## NADH dehydrogenase [ubiquinone] 1 alpha subcomplex subunit 9, mitochondrial (NDUFA9) in Equus caballus

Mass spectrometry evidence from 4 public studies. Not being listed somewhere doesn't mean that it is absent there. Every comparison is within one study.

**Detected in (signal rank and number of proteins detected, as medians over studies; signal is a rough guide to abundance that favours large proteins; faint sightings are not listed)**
- left atrium	#240 of 2800 (2 studies, 100 to 390)
- left ventricle	#330 of 2700 (1 study)
- right atrium	#420 of 3000 (1 study)
- myofibroblasts	#810 of 3200 (1 study)
- deep digital flexor tendon	#1100 of 3900 (1 study)
- superficial digital flexor tendon	#1300 of 4600 (1 study)
- common digital extensor tendon	#1300 of 3800 (1 study)